# Enolpyruvate

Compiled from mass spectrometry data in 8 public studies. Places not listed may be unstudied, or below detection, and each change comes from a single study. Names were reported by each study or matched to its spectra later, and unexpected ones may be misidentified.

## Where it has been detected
blood plasma (Homo sapiens) | 2 studies
armpit skin surface (Homo sapiens) | 1 study
saliva (Homo sapiens) | 1 study
urine (Homo sapiens) | 1 study
blood serum (Homo sapiens) | 1 study
feces (Homo sapiens) | 1 study
kidney (Mus musculus) | 1 study
liver (Mus musculus) | 1 study
lung (Mus musculus) | 1 study
blood serum (Mus musculus) | 1 study
placenta (Rattus norvegicus) | 1 study